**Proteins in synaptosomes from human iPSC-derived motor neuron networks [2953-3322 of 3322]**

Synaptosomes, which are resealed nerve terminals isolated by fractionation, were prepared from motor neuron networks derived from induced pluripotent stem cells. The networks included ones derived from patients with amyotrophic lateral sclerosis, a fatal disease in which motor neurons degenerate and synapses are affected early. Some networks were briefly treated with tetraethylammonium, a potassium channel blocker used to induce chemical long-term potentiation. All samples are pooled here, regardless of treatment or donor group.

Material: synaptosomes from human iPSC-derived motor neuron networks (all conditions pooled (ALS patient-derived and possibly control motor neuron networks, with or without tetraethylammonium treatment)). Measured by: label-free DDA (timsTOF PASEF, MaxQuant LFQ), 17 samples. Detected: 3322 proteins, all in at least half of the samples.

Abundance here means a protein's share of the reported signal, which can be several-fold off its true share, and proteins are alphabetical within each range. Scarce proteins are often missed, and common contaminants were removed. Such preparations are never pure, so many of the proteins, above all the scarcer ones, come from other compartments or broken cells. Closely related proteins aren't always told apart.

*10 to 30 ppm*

| gene name | protein name | known location |
| --- | --- | --- |
| ABCF2 | ATP-binding cassette sub-family F member 2 |  |
| ABHD12 | Lysophosphatidylserine lipase ABHD12 | endoplasmic reticulum |
| ABHD17C | Alpha/beta hydrolase domain-containing protein 17C | recycling endosome membrane and cell projection |
| ACOT13 | Acyl-coenzyme A thioesterase 13 | cytoplasm and cytosol |
| AGRN | Agrin | secreted and extracellular space |
| AGTPBP1 | Cytosolic carboxypeptidase 1 | cytoplasm and cytosol |
| AK6 | Adenylate kinase isoenzyme 6 | cytoplasm and nucleus |
| AKT1S1 | Proline-rich AKT1 substrate 1 | cytoplasm and cytosol |
| ALDH16A1 | Aldehyde dehydrogenase family 16 member A1 |  |
| ANO6 | Anoctamin-6 | cell membrane |
| ANO8 | Anoctamin-8 | cell membrane |
| ANP32B | Acidic leucine-rich nuclear phosphoprotein 32 family member B | nucleus and cytoplasm |
| APBB2 | Amyloid beta precursor protein binding family B member 2 | endoplasmic reticulum and Golgi |
| APOD | Apolipoprotein D | secreted |
| ARG1 | Arginase-1 | cytoplasm and cytoplasmic granule |
| ATG16L1 | Autophagy-related protein 16-1 | cytoplasm and preautophagosomal structure membrane |
| ATP6AP2 | Renin receptor |  |
| BAG2 | BAG family molecular chaperone regulator 2 |  |
| BAZ2B | Bromodomain adjacent to zinc finger domain protein 2B | nucleus |
| BHMT2 | S-methylmethionine--homocysteine S-methyltransferase BHMT2 |  |
| BLOC1S1 | Biogenesis of lysosome-related organelles complex 1 subunit 1 | mitochondrion and cytoplasm |
| BLTP3B | Bridge-like lipid transfer protein family member 3B | cytoplasm and cytosol |
| BLVRB | Flavin reductase (NADPH) | cytoplasm |
| BMERB1 | bMERB domain-containing protein 1 |  |
| BPNT2 | Golgi-resident adenosine 3',5'-bisphosphate 3'-phosphatase | Golgi |
| BRSK2 | Serine/threonine-protein kinase BRSK2 | cytoplasm and cytoskeleton |
| C1QB | Complement C1q subcomponent subunit B | secreted and cell surface |
| C4B/C4A | Complement C4-B | secreted and synapse |
| C4BPA | C4b-binding protein alpha chain | secreted |
| CAMK1D | Calcium/calmodulin-dependent protein kinase type 1D | cytoplasm and nucleus |
| CAMK2G | Calcium/calmodulin-dependent protein kinase type II subunit gamma | sarcoplasmic reticulum membrane |
| CCDC12 | Coiled-coil domain-containing protein 12 |  |
| CCDC137 | Coiled-coil domain-containing protein 137 | chromosome |
| CCNY | Cyclin-Y | cell membrane and nucleus |
| CDH4 | Cadherin-4 | cell membrane |
| CDK1 | Cyclin-dependent kinase 1 | nucleus and cytoplasm |
| CDR2L | Cerebellar degeneration-related protein 2-like |  |
| CEBPZ | CCAAT/enhancer-binding protein zeta | nucleus |
| CEP43 | Centrosomal protein 43 | cytoplasm and cytoskeleton |
| CNR1 | Cannabinoid receptor 1 | cell membrane and membrane raft |
| COPS6 | COP9 signalosome complex subunit 6 | nucleus and cytoplasm |
| COQ9 | Ubiquinone biosynthesis protein COQ9, mitochondrial | mitochondrion |
| CORO7 | Coronin-7 | Golgi and cytoplasmic vesicle |
| COX7A2 | Cytochrome c oxidase subunit 7A2, mitochondrial | mitochondrion |
| CPE | Carboxypeptidase E | cytoplasmic vesicle and secretory vesicle |
| CPNE2 | Copine-2 | cytoplasm and nucleus |
| CPSF1 | Cleavage and polyadenylation specificity factor subunit 1 | nucleus and nucleoplasm |
| CTCF | Transcriptional repressor CTCF | nucleus and nucleoplasm |
| CTNND1 | Catenin delta-1 | cell junction and adherens junction |
| CUL4A | Cullin-4A |  |
| CUL4B | Cullin-4B | cytoplasm and nucleus |
| DAAM1 | Disheveled-associated activator of morphogenesis 1 | cytoplasm and cytoskeleton |
| DACT3 | Dapper homolog 3 |  |
| DDX18 | ATP-dependent RNA helicase DDX18 | nucleus and nucleolus |
| DDX54 | ATP-dependent RNA helicase DDX54 | nucleus and nucleolus |
| DEK | Protein DEK | nucleus |
| DGKD | Diacylglycerol kinase delta | membrane and clathrin-coated pit |
| DHCR7 | 7-dehydrocholesterol reductase | endoplasmic reticulum |
| DLG4 | Disks large homolog 4 | cell membrane and postsynaptic density |
| DNAJB12 | DnaJ homolog subfamily B member 12 | endoplasmic reticulum and nucleus |
| DNMT1 | DNA (cytosine-5)-methyltransferase 1 | nucleus |
| DNTTIP2 | Deoxynucleotidyltransferase terminal-interacting protein 2 | nucleus and nucleolus |
| DPM1 | Dolichol-phosphate mannosyltransferase subunit 1 | endoplasmic reticulum |
| DVL3 | Segment polarity protein dishevelled homolog DVL-3 | cytoplasm |
| EFHD1 | EF-hand domain-containing protein D1 | mitochondrion |
| EHD3 | EH domain-containing protein 3 | recycling endosome membrane and cell membrane |
| EIF2B1 | Translation initiation factor eIF2B subunit alpha | cytoplasm and cytosol |
| ELAVL4 | ELAV-like protein 4 | cytoplasm and perikaryon |
| ELFN1 | Protein ELFN1 | membrane and cell projection |
| EMC1 | ER membrane protein complex subunit 1 | endoplasmic reticulum |
| EPHB2 | Ephrin type-B receptor 2 | cell membrane and cell projection |
| ETF1 | Eukaryotic peptide chain release factor subunit 1 | cytoplasm |
| FAH | Fumarylacetoacetase |  |
| FBLN1 | Fibulin-1 | secreted and extracellular space |
| FBXL18 | F-box/LRR-repeat protein 18 |  |
| FHL1 | Four and a half LIM domains protein 1 | cytoplasm and nucleus |
| FKBP2 | Peptidyl-prolyl cis-trans isomerase FKBP2 | endoplasmic reticulum |
| FLOT2 | Flotillin-2 | cell membrane and membrane |
| FMN2 | Formin-2 | cytoplasm and cytoskeleton |
| FMR1 | Fragile X messenger ribonucleoprotein 1 | cytoplasm and cytoplasmic ribonucleoprotein granule |
| GCLC | Glutamate--cysteine ligase catalytic subunit |  |
| GDNF | Glial cell line-derived neurotrophic factor | secreted |
| GFPT1 | Glutamine--fructose-6-phosphate aminotransferase [isomerizing] 1 |  |
| GGCT | Gamma-glutamylcyclotransferase |  |
| GID8 | Glucose-induced degradation protein 8 homolog | cytoplasm and nucleus |
| GINS3 | DNA replication complex GINS protein PSF3 | nucleus and chromosome |
| GOLIM4 | Golgi integral membrane protein 4 | Golgi and endosome membrane |
| GOPC | Golgi-associated PDZ and coiled-coil motif-containing protein | cytoplasm and Golgi |
| GPD2 | Glycerol-3-phosphate dehydrogenase, mitochondrial | mitochondrion |
| GTF2E1 | General transcription factor IIE subunit 1 | nucleus |
| GTF2F2 | General transcription factor IIF subunit 2 | nucleus |
| GTPBP4 | GTP-binding protein 4 | nucleus and nucleolus |
| GYG1 | Glycogenin-1 | cytoplasm and nucleus |
| HABP2 | Factor VII-activating protease | secreted |
| HDAC2 | Histone deacetylase 2 | nucleus and cytoplasm |
| HDHD3 | Haloacid dehalogenase-like hydrolase domain-containing protein 3 |  |
| HDHD5 | Haloacid dehalogenase-like hydrolase domain-containing 5 |  |
| HID1 | Protein HID1 | cytoplasm and Golgi |
| HIF1AN | Hypoxia-inducible factor 1-alpha inhibitor | nucleus and cytoplasm |
| HM13 | Signal peptide peptidase | endoplasmic reticulum and membrane |
| HMBS | Porphobilinogen deaminase | cytoplasm and cytosol |
| HNRNPDL | Heterogeneous nuclear ribonucleoprotein D-like | nucleus and cytoplasm |
| HTT | Huntingtin | cytoplasm and nucleus |
| IKBIP | Inhibitor of nuclear factor kappa-B kinase-interacting protein | endoplasmic reticulum |
| ILVBL | 2-hydroxyacyl-CoA lyase 2 | endoplasmic reticulum |
| INTS3 | Integrator complex subunit 3 | nucleus and cytoplasm |
| IQGAP2 | Ras GTPase-activating-like protein IQGAP2 |  |
| IRF2BPL | Probable E3 ubiquitin-protein ligase IRF2BPL | nucleus |
| KDM1A | Lysine-specific histone demethylase 1A | nucleus and chromosome |
| KHDRBS3 | KH domain-containing, RNA-binding, signal transduction-associated protein 3 | nucleus |
| KIAA1549 | UPF0606 protein KIAA1549 | membrane and cell projection |
| KIF21B | Kinesin-like protein KIF21B | cytoplasm and cytoskeleton |
| KLK3 | Prostate-specific antigen | secreted |
| KLKB1 | Plasma kallikrein | secreted |
| LARP4 | La-related protein 4 | cytoplasm and stress granule |
| LEMD2 | LEM domain-containing protein 2 | nucleus and cytoplasm |
| LRRC20 | Leucine-rich repeat-containing protein 20 |  |
| LRRC41 | Leucine-rich repeat-containing protein 41 |  |
| LSM6 | U6 snRNA-associated Sm-like protein LSm6 | cytoplasm and nucleus |
| MAZ | Myc-associated zinc finger protein | nucleus |
| MCTS1/MCTS2 | Malignant T-cell-amplified sequence 1 | cytoplasm |
| MDN1 | Midasin | nucleus and nucleolus |
| ME2 | NAD-dependent malic enzyme, mitochondrial | mitochondrion |
| MECP2 | Methyl-CpG-binding protein 2 | nucleus |
| MED1 | Mediator of RNA polymerase II transcription subunit 1 | nucleus |
| MED22 | Mediator of RNA polymerase II transcription subunit 22 | nucleus |
| MESD | LRP chaperone MESD | endoplasmic reticulum |
| MIDEAS | Mitotic deacetylase-associated SANT domain protein | nucleus |
| MMTAG2 | Multiple myeloma tumor-associated protein 2 |  |
| MOB1A/MOB1B | MOB kinase activator 1A |  |
| MOB4 | MOB-like protein phocein | cytoplasm and perinuclear region |
| MRPL18 | Large ribosomal subunit protein uL18m | mitochondrion |
| MRPL28 | Large ribosomal subunit protein bL28m | mitochondrion |
| MRPL39 | Large ribosomal subunit protein mL39 | mitochondrion |
| MRPL49 | Large ribosomal subunit protein mL49 | mitochondrion |
| MRPL50 | Large ribosomal subunit protein mL50 | mitochondrion |
| MRPS35 | Small ribosomal subunit protein mS35 | mitochondrion |
| MSRB3 | Methionine-R-sulfoxide reductase B3 | endoplasmic reticulum and mitochondrion |
| MTA1/MTA3 | Metastasis-associated protein MTA1 | nucleus and cytoplasm |
| MTMR2 | Phosphatidylinositol-3,5-bisphosphate 3-phosphatase MTMR2 | cytoplasm and early endosome membrane |
| MTMR7 | Phosphatidylinositol-3-phosphate phosphatase MTMR7 | cytoplasm and endomembrane system |
| NCALD | Neurocalcin-delta |  |
| NCBP2 | Nuclear cap-binding protein subunit 2 | nucleus and cytoplasm |
| NDUFA5 | NADH dehydrogenase [ubiquinone] 1 alpha subcomplex subunit 5 | mitochondrion |
| NDUFA9 | NADH dehydrogenase [ubiquinone] 1 alpha subcomplex subunit 9, mitochondrial | mitochondrion |
| NDUFAF4 | NADH dehydrogenase [ubiquinone] 1 alpha subcomplex assembly factor 4 | mitochondrion and membrane |
| NDUFS4 | NADH dehydrogenase [ubiquinone] iron-sulfur protein 4, mitochondrial | mitochondrion |
| NECAB2 | N-terminal EF-hand calcium-binding protein 2 | cytoplasm and cell projection |
| NIBAN2 | Protein Niban 2 | cytoplasm and cytosol |
| NIPBL | Nipped-B-like protein | nucleus and chromosome |
| NIT1 | Deaminated glutathione amidase | mitochondrion and cytoplasm |
| NT5C | 5'(3')-deoxyribonucleotidase, cytosolic type | cytoplasm |
| NT5C3A | Cytosolic 5'-nucleotidase 3A | cytoplasm and endoplasmic reticulum |
| OGFR | Opioid growth factor receptor | cytoplasm and nucleus |
| PCDH8 | Protocadherin-8 | cell membrane and cell projection |
| PCK2 | Phosphoenolpyruvate carboxykinase [GTP], mitochondrial | mitochondrion |
| PCM1 | Pericentriolar material 1 protein | cytoplasm and cytoskeleton |
| PDCD11 | Protein RRP5 homolog | nucleus and nucleolus |
| PDP1 | [Pyruvate dehydrogenase [acetyl-transferring]]-phosphatase 1, mitochondrial | mitochondrion |
| PEG10 | Retrotransposon-derived protein PEG10 | extracellular vesicle membrane and cytoplasm |
| PELO | Protein pelota homolog | cytoplasm |
| PGM2 | Phosphopentomutase | cytoplasm and cytosol |
| PHLDB1 | Pleckstrin homology-like domain family B member 1 |  |
| PIH1D1 | PIH1 domain-containing protein 1 | nucleus |
| PIP4K2C | Phosphatidylinositol 5-phosphate 4-kinase type-2 gamma | endoplasmic reticulum and cytoplasm |
| PLEKHO1 | Pleckstrin homology domain-containing family O member 1 | cell membrane and nucleus |
| PLXNB1 | Plexin-B1 | cell membrane and secreted |
| POLDIP2 | Polymerase delta-interacting protein 2 | mitochondrion and nucleus |
| POLR2H | DNA-directed RNA polymerases I, II, and III subunit RPABC3 | nucleus and nucleolus |
| POLR2I | DNA-directed RNA polymerase II subunit RPB9 | nucleus and nucleolus |
| PPP1R14A | Protein phosphatase 1 regulatory subunit 14A | cytoplasm |
| PPP6R3 | Serine/threonine-protein phosphatase 6 regulatory subunit 3 | cytoplasm and nucleus |
| PRCC | Proline-rich protein PRCC | nucleus |
| PRKAR1B | cAMP-dependent protein kinase type I-beta regulatory subunit | cell membrane |
| PRPF4 | U4/U6 small nuclear ribonucleoprotein Prp4 | nucleus |
| PRRC2B | Protein PRRC2B |  |
| PTBP3 | Polypyrimidine tract-binding protein 3 |  |
| PTGES2 | Prostaglandin E synthase 2 | Golgi and cytoplasm |
| PTGFRN | Prostaglandin F2 receptor negative regulator | endoplasmic reticulum and Golgi |
| PTN | Pleiotrophin | secreted |
| PTPRD | Receptor-type tyrosine-protein phosphatase delta | membrane |
| PTRH2 | Peptidyl-tRNA hydrolase 2, mitochondrial | mitochondrion |
| PTS | 6-pyruvoyl tetrahydrobiopterin synthase |  |
| PURB | Transcriptional regulator protein Pur-beta | nucleus |
| PVR | Poliovirus receptor | cell membrane and secreted |
| RAB6A | Ras-related protein Rab-6A | Golgi and cytoplasmic vesicle |
| RBM34 | RNA-binding protein 34 | nucleus and nucleolus |
| RECQL | ATP-dependent DNA helicase Q1 | nucleus |
| RETREG3 | Reticulophagy regulator 3 | endoplasmic reticulum |
| RMDN1 | Regulator of microtubule dynamics protein 1 | cytoplasm and cytoskeleton |
| RNASEH2B | Ribonuclease H2 subunit B | nucleus |
| RNF2 | E3 ubiquitin-protein ligase RING2 | nucleus and cytoplasm |
| RRS1 | Ribosome biogenesis regulatory protein homolog | nucleus and nucleolus |
| RSF1 | Remodeling and spacing factor 1 | nucleus |
| RSU1 | Ras suppressor protein 1 |  |
| RUNDC1 | RUN domain-containing protein 1 |  |
| SCD5 | Stearoyl-CoA desaturase 5 | endoplasmic reticulum |
| SCO2 | Protein SCO2 homolog, mitochondrial | mitochondrion |
| SCOC | Short coiled-coil protein | Golgi and cytoplasm |
| SDHAF4 | Succinate dehydrogenase assembly factor 4, mitochondrial | mitochondrion |
| SEC63 | Translocation protein SEC63 homolog | endoplasmic reticulum |
| SERPINB6 | Serpin B6 | cytoplasm |
| SF3B4 | Splicing factor 3B subunit 4 | nucleus |
| SLC44A5 | Choline transporter-like protein 5 | cell membrane |
| SMAD5 | Mothers against decapentaplegic homolog 5 | cytoplasm and nucleus |
| SMARCD1 | SWI/SNF-related matrix-associated actin-dependent regulator of chromatin subfamily D member 1 | nucleus |
| SMC2 | Structural maintenance of chromosomes protein 2 | nucleus and cytoplasm |
| SMC4 | Structural maintenance of chromosomes protein 4 | nucleus and cytoplasm |
| SMU1 | WD40 repeat-containing protein SMU1 | cytoplasm and nucleus |
| SNUPN | Snurportin-1 | nucleus and cytoplasm |
| SNX30 | Sorting nexin-30 | early endosome membrane |
| SPART | Spartin | cytoplasm and midbody |
| SPOCK1 | Testican-1 | secreted and extracellular space |
| SRPX | Sushi repeat-containing protein SRPX | cell surface |
| STK39 | STE20/SPS1-related proline-alanine-rich protein kinase | cytoplasm and nucleus |
| STOM | Stomatin | cell membrane and cytoplasm |
| STX18 | Syntaxin-18 | endoplasmic reticulum and Golgi |
| SUCLA2 | Succinate--CoA ligase [ADP-forming] subunit beta, mitochondrial | mitochondrion |
| SUMF2 | Inactive C-alpha-formylglycine-generating enzyme 2 | endoplasmic reticulum |
| SUPT5H | Transcription elongation factor SPT5 | nucleus |
| SVIP | Small VCP/p97-interacting protein | membrane and smooth endoplasmic reticulum membrane |
| SYTL5 | Synaptotagmin-like protein 5 | membrane |
| TBC1D5 | TBC1 domain family member 5 | endosome membrane and cytoplasmic vesicle |
| TBK1 | Serine/threonine-protein kinase TBK1 | cytoplasm |
| TCF25 | Ribosome quality control complex subunit TCF25 | nucleus and cytoplasm |
| TGFBI | Transforming growth factor-beta-induced protein ig-h3 | secreted and extracellular space |
| TIAL1/TIA1 | Nucleolysin TIAR | nucleus and cytoplasm |
| TJP2 | Tight junction protein 2 | cell junction and adherens junction |
| TMEM165 | Putative divalent cation/proton antiporter TMEM165 | Golgi |
| TMEM35A | Novel acetylcholine receptor chaperone | peroxisome and cytoplasmic vesicle |
| TMEM9 | Proton-transporting V-type ATPase complex assembly regulator TMEM9 | lysosome and late endosome membrane |
| TOP2B | DNA topoisomerase 2-beta | nucleus and nucleolus |
| TSG101 | Tumor susceptibility gene 101 protein | cytoplasm and early endosome membrane |
| TSN | Translin | cytoplasm and nucleus |
| TSPYL1 | Testis-specific Y-encoded-like protein 1 | nucleus and nucleolus |
| TTBK2 | Tau-tubulin kinase 2 | cell projection and cilium |
| TTL | Tubulin--tyrosine ligase |  |
| UAP1 | UDP-N-acetylhexosamine pyrophosphorylase | cytoplasm and cytosol |
| UBAP1 | Ubiquitin-associated protein 1 | cytoplasm and cytosol |
| UBE2L3 | Ubiquitin-conjugating enzyme E2 L3 | nucleus and cytoplasm |
| UBXN7 | UBX domain-containing protein 7 | nucleus |
| UNC119B | Protein unc-119 homolog B | cell projection and cilium |
| UQCR11 | Cytochrome b-c1 complex subunit 10 | mitochondrion |
| URI1 | Unconventional prefoldin RPB5 interactor 1 | nucleus and cytoplasm |
| UTRN | Utrophin | postsynaptic cell membrane and cytoplasm |
| VANGL2 | Vang-like protein |  |
| VASN | Vasorin | membrane and secreted |
| VPS25 | Vacuolar protein-sorting-associated protein 25 | cytoplasm and endosome membrane |
| VPS51 | Vacuolar protein sorting-associated protein 51 homolog | Golgi and recycling endosome |
| VPS53 | Vacuolar protein sorting-associated protein 53 homolog | Golgi and endosome membrane |
| VWA1 | von Willebrand factor A domain-containing protein 1 | secreted and extracellular space |
| WBP11 | WW domain-binding protein 11 | nucleus and cytoplasm |
| WDR82 | WD repeat-containing protein 82 | nucleus and chromosome |
| WIPF2 | WAS/WASL-interacting protein family member 2 | cytoplasm and cytoskeleton |
| WTAP | Pre-mRNA-splicing regulator WTAP | nucleus and nucleoplasm |
| YARS2 | Tyrosine--tRNA ligase, mitochondrial | mitochondrion |
| YY1 | Transcriptional repressor protein YY1 | nucleus |
| ZC3H14 | Zinc finger CCCH domain-containing protein 14 | nucleus and cytoplasm |
| ZFAND1 | AN1-type zinc finger protein 1 | cytoplasm and stress granule |
| ZFYVE16 | Zinc finger FYVE domain-containing protein 16 | cytoplasm and early endosome membrane |
| ZSCAN18 | Zinc finger and SCAN domain-containing protein 18 | nucleus |

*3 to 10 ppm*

| gene name | protein | known location |
| --- | --- | --- |
| ABCD3 | ATP-binding cassette sub-family D member 3 | peroxisome |
| ACP2 | Lysosomal acid phosphatase | lysosome |
| ACP3 | Prostatic acid phosphatase | secreted and cell membrane |
| AGK | Acylglycerol kinase, mitochondrial | mitochondrion |
| AGPAT1 | 1-acyl-sn-glycerol-3-phosphate acyltransferase alpha | endoplasmic reticulum |
| AMY1A/AMY1C/AMY1B/… | Alpha-amylase 1A | secreted |
| ANKIB1 | Ankyrin repeat and IBR domain-containing protein 1 |  |
| AP1S2 | AP-1 complex subunit sigma-2 | Golgi and cytoplasmic vesicle membrane |
| AP2S1 | AP-2 complex subunit sigma | cell membrane and membrane |
| AP4S1 | AP-4 complex subunit sigma-1 | Golgi |
| ARPIN/AP3S2 | Arpin | cell projection and lamellipodium |
| ASTN1 | Astrotactin-1 | cell membrane and perikaryon |
| ATP13A1 | Endoplasmic reticulum transmembrane helix translocase | endoplasmic reticulum |
| AUP1 | Lipid droplet-regulating VLDL assembly factor AUP1 | endoplasmic reticulum and lipid droplet |
| AZGP1 | Zinc-alpha-2-glycoprotein | secreted |
| B3GAT3 | Galactosylgalactosylxylosylprotein 3-beta-glucuronosyltransferase 3 | Golgi |
| BROX | BRO1 domain-containing protein BROX | nucleus |
| BTN2A1/BTN2A2 | Butyrophilin subfamily 2 member A1 | membrane |
| C19orf53 | Leydig cell tumor 10 kDa protein homolog |  |
| C8orf82 | UPF0598 protein C8orf82 |  |
| CACNB3 | Voltage-dependent L-type calcium channel subunit beta-3 | cytoplasm |
| CAMK4 | Calcium/calmodulin-dependent protein kinase type IV | cytoplasm and nucleus |
| CDH8 | Cadherin-8 | cell membrane |
| CDK11B/CDK11A | Cyclin-dependent kinase 11B | cytoplasm and nucleus |
| CLASP2 | CLIP-associating protein 2 | cytoplasm and cytoskeleton |
| CLCN6 | H(+)/Cl(-) exchange transporter 6 | late endosome membrane |
| CLSTN2 | Calsyntenin-2 | postsynaptic cell membrane and endoplasmic reticulum |
| COG1 | Conserved oligomeric Golgi complex subunit 1 | Golgi |
| CPEB4 | Cytoplasmic polyadenylation element-binding protein 4 | cytoplasm and cell projection |
| CROCC2 | Ciliary rootlet coiled-coil protein 2 |  |
| CSF1 | Macrophage colony-stimulating factor 1 | cell membrane and secreted |
| CTSL | Procathepsin L | lysosome and apical cell membrane |
| CUX1 | Homeobox protein cut-like 1 | nucleus |
| CYB5R1 | NADH-cytochrome b5 reductase 1 | membrane |
| DBT | Lipoamide acyltransferase component of branched-chain alpha-keto acid dehydrogenase complex, mitochondrial | mitochondrion |
| DHX30 | ATP-dependent RNA helicase DHX30 | cytoplasm and mitochondrion |
| DNAJB6 | DnaJ homolog subfamily B member 6 | cytoplasm and perinuclear region |
| DR1 | Protein Dr1 | nucleus |
| EPM2AIP1 | EPM2A-interacting protein 1 | endoplasmic reticulum |
| ETHE1 | Persulfide dioxygenase ETHE1, mitochondrial | cytoplasm and nucleus |
| FHL2 | Four and a half LIM domains protein 2 | cytoplasm and nucleus |
| GGACT | Gamma-glutamylaminecyclotransferase |  |
| GGT7 | Glutathione hydrolase 7 | membrane |
| GMPPB | Mannose-1-phosphate guanylyltransferase catalytic subunit beta | cytoplasm |
| GOSR2 | Golgi SNAP receptor complex member 2 | Golgi and endoplasmic reticulum |
| GPAA1 | GPI-anchor transamidase component GPAA1 | endoplasmic reticulum |
| HDAC5 | Histone deacetylase 5 | nucleus and cytoplasm |
| HEATR5B | HEAT repeat-containing protein 5B | cytoplasm and perinuclear region |
| HNRNPA1 | Heterogeneous nuclear ribonucleoprotein A1 | nucleus and cytoplasm |
| HOOK1 | Protein Hook homolog 1 | cytoplasm and cytoskeleton |
| HTRA2 | Serine protease HTRA2, mitochondrial | mitochondrion and endoplasmic reticulum |
| INIP | SOSS complex subunit C | nucleus |
| KCNIP4 | Kv channel-interacting protein 4 | cell membrane and cytoplasm |
| KIFAP3 | Kinesin-associated protein 3 |  |
| LCP1 | Plastin-2 | cytoplasm and cytoskeleton |
| LDLR | Low-density lipoprotein receptor | cell membrane and membrane |
| MAD1L1 | Mitotic spindle assembly checkpoint protein MAD1 | nucleus and chromosome |
| MRE11 | Double-strand break repair protein MRE11 | nucleus and chromosome |
| MRI1 | Methylthioribose-1-phosphate isomerase | nucleus and cytoplasm |
| MRPL24 | Large ribosomal subunit protein uL24m | mitochondrion |
| MRPL3 | Large ribosomal subunit protein uL3m | mitochondrion |
| MXRA8 | Matrix remodeling-associated protein 8 | cell membrane and cell junction |
| NDEL1 | Nuclear distribution protein nudE-like 1 | cytoplasm and cytoskeleton |
| NLN | Neurolysin, mitochondrial | mitochondrion and cytoplasm |
| NOMO1 | BOS complex subunit NOMO1 | endoplasmic reticulum |
| NUBP1 | Cytosolic Fe-S cluster assembly factor NUBP1 | cytoplasm and nucleus |
| OS9 | Protein OS-9 | endoplasmic reticulum |
| PANK4 | 4'-phosphopantetheine phosphatase | cytoplasm |
| PAPSS1 | Bifunctional 3'-phosphoadenosine 5'-phosphosulfate synthase 1 |  |
| PDCD6 | Programmed cell death protein 6 | endoplasmic reticulum and cytoplasmic vesicle |
| PFDN5 | Prefoldin subunit 5 | nucleus and cytoplasm |
| PGM2L1 | Glucose 1,6-bisphosphate synthase | cytoplasm and cytosol |
| PIP5K1A | Phosphatidylinositol 4-phosphate 5-kinase type-1 alpha | cell membrane and cytoplasm |
| PNMA1 | Paraneoplastic antigen Ma1 | nucleus and nucleolus |
| PPP4R2 | Serine/threonine-protein phosphatase 4 regulatory subunit 2 | cytoplasm and cytoskeleton |
| RBMS1 | RNA-binding motif, single-stranded-interacting protein 1 | nucleus |
| RDH14 | Retinol dehydrogenase 14 |  |
| RFC1 | Replication factor C subunit 1 | nucleus |
| RNASE2 | Non-secretory ribonuclease | lysosome and cytoplasmic granule |
| RRP12 | RRP12-like protein | nucleus and nucleolus |
| RTL8C/RTL8B/RTL8A | Retrotransposon Gag-like protein 8C |  |
| SAMD4B | Protein Smaug homolog 2 | cytoplasm and nucleus |
| SAMHD1 | Deoxynucleoside triphosphate triphosphohydrolase SAMHD1 | nucleus and chromosome |
| SDF4 | 45 kDa calcium-binding protein | Golgi and cytoplasm |
| SDHAF2 | Succinate dehydrogenase assembly factor 2, mitochondrial | mitochondrion |
| SEC24A | Protein transport protein Sec24A | cytoplasmic vesicle and copii-coated vesicle membrane |
| SELENOF | Selenoprotein F | endoplasmic reticulum |
| SENP8 | Sentrin-specific protease 8 |  |
| SERPINB9 | Serpin B9 | cytoplasm |
| SLC30A9 | Proton-coupled zinc antiporter SLC30A9, mitochondrial | mitochondrion and nucleus |
| SLC4A7 | Sodium bicarbonate cotransporter 3 | basolateral cell membrane and apical cell membrane |
| SOD3 | Extracellular superoxide dismutase [Cu-Zn] | secreted and extracellular space |
| SRSF12 | Serine/arginine-rich splicing factor 12 | nucleus |
| TMF1 | TATA element modulatory factor | cytoplasm and nucleus |
| UBE2G2 | Ubiquitin-conjugating enzyme E2 G2 | endoplasmic reticulum and lipid droplet |
| USP8 | Ubiquitin carboxyl-terminal hydrolase 8 | cytoplasm and nucleus |
| VRK1 | Serine/threonine-protein kinase VRK1 | nucleus and cytoplasm |
| WASHC5 | WASH complex subunit 5 | cytoplasm and cytosol |
| WDR33 | pre-mRNA 3' end processing protein WDR33 | nucleus |
| WRNIP1 | ATPase WRNIP1 | nucleus and cytoplasm |

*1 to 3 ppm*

| symbol | protein | known location |
| --- | --- | --- |
| CNBP | CCHC-type zinc finger nucleic acid binding protein | nucleus and cytoplasm |
| EVPL | Envoplakin | cell junction and desmosome |
| P3H1 | Prolyl 3-hydroxylase 1 | endoplasmic reticulum and secreted |
| PPL | Periplakin | cell junction and desmosome |
| SNRPB/SNRPN | Small nuclear ribonucleoprotein-associated proteins B and B' | cytoplasm and cytosol |
| WDR6 | tRNA (34-2'-O)-methyltransferase regulator WDR6 | cytoplasm |
| ZNF185 | Zinc finger protein 185 | cytoplasm and cytoskeleton |

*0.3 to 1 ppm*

| symbol | protein | known location |
| --- | --- | --- |
| CPN1 | Carboxypeptidase N catalytic chain | secreted and extracellular space |
| LRG1 | Leucine-rich alpha-2-glycoprotein | secreted |